# Plexin-C1 (PLXNC1) in Homo sapiens [O60486]

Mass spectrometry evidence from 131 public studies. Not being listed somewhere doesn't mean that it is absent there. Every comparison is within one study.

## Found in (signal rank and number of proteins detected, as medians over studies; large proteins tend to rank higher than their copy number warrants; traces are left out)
  K029A cells; #400 of 6600 (1 study)
  iPSC-derived cortical neurons; #380 of 4600 (1 study)
  iris; #470 of 2800 (1 study)
  UPMM3 cells; #690 of 3200 (1 study)
  iPSC-derived microglia; #1300 of 6700 (2 studies, 520 to 2100)
  neutrophils; #920 of 3100 (4 studies, 670 to 1600)
  blood neutrophils; #980 of 3500 (8 studies, middle half 870 to 1100)
  UPMD2 cells; #1000 of 3200 (1 study)
  prefrontal cortex; #1900 of 8500 (1 study)
  MEL202 R625G-DEG cells; #1800 of 7900 (1 study)
  hippocampal graft (Homo sapiens with Mus musculus); #1900 of 7600 (1 study)
  SK-MEL-28 cells; #2300 of 11000 (1 study)
  pleura; #1700 of 5500 (1 study)
  UPMM2 cells; #1400 of 3000 (1 study)
  circulating osteoprogenitor cells; #1400 of 2900 (1 study)
  sputum; #1400 of 2600 (1 study)
  meningioma; #1300 of 2100 (1 study)
  NCI-H929 cells; #2600 of 8500 (1 study)
  monocyte-derived macrophages; #2100 of 5700 (4 studies, 1400 to 3200)
  adipose tissue mast cells; #1600 of 3000 (1 study)
  low-density neutrophils; #1600 of 3100 (1 study)
  macrophages; #1900 of 3900 (1 study)
  92-1 cells; #1700 of 2900 (1 study)
  CA1 region of hippocampus; #2300 of 5300 (1 study)
  perirhinal cortex; #2200 of 4900 (1 study)
  melanoma; #2800 of 7300 (1 study)
  hippocampus; #2400 of 5000 (2 studies, 2300 to 2400)
  white matter; #2800 of 6900 (1 study)
  iPSC-derived macrophages; #3300 of 9100 (1 study)
  Ramos cells; #2800 of 6800 (1 study)
  entorhinal cortex; #2500 of 4800 (1 study)
  differentiated neural progenitor cells; #2700 of 5900 (1 study)
  iPSC-derived neural cells; #3300 of 8300 (1 study)
  OMM2.5 cells; #2100 of 3400 (1 study)
  bronchoalveolar lavage fluid; #2500 of 4600 (1 study)
  blood; #2200 of 3400 (1 study)
  intermediate monocytes; #2400 of 4100 (1 study)
  bile duct; #2600 of 4600 (1 study)
  MM.1S cells; #3000 of 6100 (4 studies, 1300 to 3500)
  RC-K8 cells; #3400 of 7800 (1 study)
  medulloblastoma; #3400 of 7700 (2 studies, 3000 to 3900)
  U937 cells; #2600 of 4400 (1 study)
  microglia; #3400 of 7200 (1 study)
  cerebral cortex; #3000 of 5600 (3 studies, 2500 to 3300)
  JJN-3 cells; #3700 of 8400 (1 study)
  colon; #2800 of 4800 (1 study)
  occipital cortex; #2600 of 3800 (1 study)
  NB4 cells; #2600 of 3800 (1 study)
  temporal cortex; #2900 of 4800 (2 studies, 2700 to 3200)
  pancreatic tumor; #3900 of 8200 (2 studies, 1900 to 5800)
  MNT-1 cells; #3300 of 5800 (2 studies, 1800 to 4700)
  iPSC-derived neuronal cells; #3800 of 7600 (1 study)
  medulloblastoma tumor; #3900 of 8300 (1 study)
  cerebral organoids; #3200 of 5400 (5 studies, 1600 to 4500)
  carotid atherosclerotic plaque; #3100 of 4400 (1 study)
  breast tumor; #3800 of 6700 (1 study)
  liver; #3700 of 6300 (2 studies, 2900 to 4500)
  lung tumor; #3700 of 5800 (2 studies, 3100 to 4300)
  brain; #3500 of 5100 (1 study)
  lung; #4700 of 8800 (3 studies, 1600 to 6900)
  HAP1 cells; #4200 of 7200 (2 studies, 4100 to 4400)
  dermal fibroblasts; #4100 of 6700 (2 studies, 3300 to 5000)
  peripheral blood mononuclear cells; #4000 of 5900 (1 study)
  synovial membrane; #4400 of 7000 (1 study)
  Huh7 cells; #5200 of 9800 (3 studies, 4100 to 7100)
  iPSC-derived dopaminergic neurons; #5000 of 8800 (1 study)
  KYSE-270 cells; #5100 of 8300 (1 study)
  TEX cells; #4600 of 6800 (1 study)
  colorectal tumor; #5700 of 10000 (1 study)
  COR-L24 cells; #5500 of 8500 (1 study)
  HEK293 cells; #6700 of 11000 (1 study)
  MDA-MB-468 cells; #7200 of 11000 (1 study)

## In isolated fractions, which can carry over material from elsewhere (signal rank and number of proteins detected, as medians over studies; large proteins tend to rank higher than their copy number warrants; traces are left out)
  plasma cells, cell surface; #30 of 3500 (1 study)
  KOPN-8 cells, cell surface; #25 of 2100 (1 study)
  monocytes, cell surface; #19 of 500 (1 study)
  monocyte-derived macrophages, cell surface; #29 of 890 (1 study)
  CD14+ monocytes, cell surface; #24 of 500 (1 study)
  SEM cells, cell surface; #60 of 2400 (1 study)
  metastatic melanoma tissue, extracellular vesicles; #100 of 6000 (1 study)
  SUP-B15 cells, cell surface; #110 of 2300 (1 study)
  MM.1S cells, cell surface; #160 of 2900 (1 study)
  B-ALL cell lines, cell surface; #79 of 750 (1 study)
  BEL-1 cells, cell surface; #140 of 2300 (1 study)
  TOM-1 cells, cell surface; #170 of 2300 (1 study)
  myeloma cell lines, cell surface; #130 of 850 (1 study)
  AMO-1 cells, cell surface; #310 of 3000 (2 studies, 270 to 340)
  EBV B lymphoblastoid cells, cell surface; #320 of 2700 (1 study)
  brain white matter, myelin; #460 of 4600 (1 study)
  ARH-77 cells, cell surface; #350 of 2500 (1 study)
  REH cells, cell surface; #380 of 2300 (1 study)
  L363 cells, cell surface; #540 of 3000 (1 study)
  angular gyrus, sarkosyl-insoluble fraction; #1100 of 7500 (1 study)
  spinal cord, synaptoneurosomes; #1200 of 5500 (1 study)
  neuroblastoma xenograft, plasma membrane; #1200 of 4400 (1 study)
  cerebral cortex, synaptoneurosomes; #1500 of 5400 (1 study)

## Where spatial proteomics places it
  plasma membrane; HFFF2 cells, iNeurons

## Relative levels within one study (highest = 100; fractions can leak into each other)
  skin cancer cell lines 100, soft tissue cancer cell lines 42, upper aerodigestive tract cancer cell lines 22, esophagus cancer cell lines 21, down to endometrium cancer cell lines 15
  KOPN-8 cells cell surface 100, SEM cells cell surface 79, SUP-B15 cells cell surface 31, TOM-1 cells cell surface 23, down to BV-173 cells cell surface 1
  KOPN-8 cells 100, TALL-104 cells 65, CCRF-SB cells 36, COG-LL-356h cells 25, down to DND-41 cells 6
  fractions of neural stem cells: nucleus 100, whole 19, cytosol 12

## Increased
  7 days storage vs immediate processing, citrate tube, in large extracellular vesicles isolated from blood plasma of healthy adults: quantified only in Citrate 7 d (n=3)
  development group (neonates and infants) vs children and adults, in brain microvessels isolated from post-mortem human cortex: 2.8x (n=10)
  day 70 vs day 0 of differentiation, in human cerebral organoids derived from stem cells: 1.7x (n=4)
  day 120 vs day 0 of differentiation, in human cerebral organoids derived from stem cells: 2x (n=4)
  cortical organoids (IDMA medium) vs undifferentiated iPSCs, in 10-week cortical organoids differentiated from human induced pluripotent stem cells vs human induced pluripotent stem cells (UCLiOO017-A-1 line): quantified only in IDMA organoid (n=3)
  cortical organoids (BrainPhys medium) vs undifferentiated iPSCs, in 10-week cortical organoids differentiated from human induced pluripotent stem cells vs human induced pluripotent stem cells (UCLiOO017-A-1 line): quantified only in BrainPhys organoid (n=3)
  14 days of differentiation (PBS) vs undifferentiated, in human neural stem cells differentiated in culture for 14 days vs human neural stem cells in culture: quantified only in PBS (n=3)
  late basophilic stage vs proerythroblast/early basophilic stage, in FACS-sorted erythroid cells from in vitro differentiation of human CD34+ hematopoietic stem and progenitor cells: 2.5x (n=4)
  induced hepatocytes vs iPSCs, both control, in induced hepatocytes differentiated from human iPSCs in culture vs human induced pluripotent stem cells: quantified only in iHep control (n=5)
  Ngn2-induced neurons (18 days) vs hiPSCs, in human hiPSC-derived Ngn2-induced neurons vs human hiPSCs: 19x (n=2)
  day 14 of neuronal induction vs undifferentiated iPSCs, in human iPSC-derived cells carrying doxycycline-inducible NGN2, cultured feeder-free: quantified only in Day 14 neurons (n=3)
  day 60 vs day 5 of maturation, cTnC D65A mutant, in human iPSC-derived cardiomyocytes: quantified only in D65A day 60 flat (n=3)
  day 28 of neuronal differentiation vs undifferentiated iPSCs, in human KOLF2.1J iPSCs differentiated into neurons in culture: 2.1x (n=5)
  day 11 of differentiation vs day 0 iPSCs, in human Ff-I01 iPSCs differentiated into hepatocyte-like cells in 2D culture: 3.6x (n=3)
  day 13 of differentiation vs day 0 iPSCs, in human Ff-I01 iPSCs differentiated into hepatocyte-like cells in 2D culture: 5.1x (n=3)
  day 17 of differentiation vs day 0 iPSCs, in human Ff-I01 iPSCs differentiated into hepatocyte-like cells in 2D culture: 29x (n=2)
  day 21 of differentiation vs day 0 iPSCs, in human Ff-I01 iPSCs differentiated into hepatocyte-like cells in 2D culture: 29x (n=3)
  day 8 vs day 0 of neuronal induction, 2D culture, in human ReNcell neural stem cells differentiated into neurons: 2.1x (n=2)
  day 18 vs day 0 of neuronal induction, 2D culture, in human ReNcell neural stem cells differentiated into neurons: 1.9x (n=2)
  day 3 vs day 0 of neuronal induction, 3D culture, in human ReNcell neural stem cells differentiated into neurons: 1.5x (n=2)
  day 8 vs day 0 of neuronal induction, 3D culture, in human ReNcell neural stem cells differentiated into neurons: 1.7x (n=2)
  day 18 vs day 0 of neuronal induction, 3D culture, in human ReNcell neural stem cells differentiated into neurons: 2x (n=2)
  EZH2 inhibitor vs DMSO, in human SU-DHL-6 diffuse large B cell lymphoma cells: 1.6x (n=4)
  day 120 vs day 90, in intact dorsal forebrain-enriched telencephalic organoids grown from human H9 embryonic stem cells: 1.6x (n=3)

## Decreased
  term vs second trimester gestation, in extracellular vesicles isolated from human amniotic fluid: quantified only in Second trimester (n=6)
  EBV infection (2 days) vs uninfected, in primary B cells isolated from human peripheral blood and cultured: 1.5x (n=3)
  EBV infection (4 days) vs uninfected, in primary B cells isolated from human peripheral blood and cultured: 1.7x (n=3)
  EBV infection (7 days) vs uninfected, in primary B cells isolated from human peripheral blood and cultured: 1.4x (n=3)
  EBV infection (14 days) vs uninfected, in primary B cells isolated from human peripheral blood and cultured: 1.4x (n=3)
  EBV infection (28 days) vs uninfected, in primary B cells isolated from human peripheral blood and cultured: 1.6x (n=3)
  cerebral amyloid angiopathy vs non-demented controls (Braak 0-3), in frontal cortex tissue homogenates from human donors: 1.5x (n=5)
  iPSC 201B7 vs parental dermal fibroblasts, in human induced pluripotent stem cells 201B7 vs human dermal fibroblasts HDF1388 in culture: quantified only in Fibroblasts (n=3)
  chronic BRAF-inhibitor resistant vs parental, both DMSO-treated, in human K029A melanoma cells: 17x (n=3)
  hepatocellular carcinoma vs intrahepatic cholangiocarcinoma on normal liver, in fresh-frozen tumour tissue from patients with liver or bile duct cancers: 2.7x (n=6)
  stimulation (anti-CD3/CD28, IL-12, IL-18, 18 h) vs IL-2 only, in IL-2 expanded human MAIT cells isolated from blood and cultured: 1.6x (n=4)
  doxycycline-induced CTTN knockdown vs uninduced, in Mel-167 circulating melanoma tumor cell line with doxycycline-inducible CTTN shRNA: 1.8x (n=3)
  interferon gamma (M1 polarisation) vs M-CSF-only control, in surface proteins of human monocyte-derived macrophages differentiated in culture from CD14+ blood monocytes: 2.8x (n=2)
  interleukin-4 (M2a polarisation) vs M-CSF-only control, in surface proteins of human monocyte-derived macrophages differentiated in culture from CD14+ blood monocytes: 4.9x (n=2)
  M1 polarization (LPS + IFN-gamma) vs M2 polarization (IL-4 + IL-13), in in vitro polarized macrophages derived from blood monocytes of healthy donors: 5.8x (n=3)

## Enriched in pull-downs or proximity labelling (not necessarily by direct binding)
  TLR7 probe vs IgG control, in streptavidin pull-downs of cell-surface proximity-labelled human MEL562 melanoma cells: quantified only in TLR7 probe (n=3)

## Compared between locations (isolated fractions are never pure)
  density fraction 8 vs fraction 1, in extracellular vesicles isolated by density gradient from postmortem brain tissue of individuals with Alzheimer's disease: 1.9x lower (n=5)
  low-density vs normal-density neutrophils, both from G-CSF-treated donors, in Homo sapiens: 12x lower (n=6)
  nucleus vs whole cell input, in human neural stem cells: 4.6x higher (n=4)
  nucleus vs cytosol, in human neural stem cells: 8.2x higher (n=4)
  RS4;11 B-ALL cells vs EBV B lymphoblastoid cells, in Homo sapiens cell surface: 12x lower (n=3)

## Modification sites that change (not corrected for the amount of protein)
  S725 phosphorylation (O60486): PIM3 overexpression vs control, in human liver cancer cells: 3.1x higher (n=3)
  S978 phosphorylation (O60486): 30 min anti-IgM stimulation vs unstimulated, both with DMSO solvent, in human BL-2 Burkitt lymphoma cells: 1.6x higher (n=2)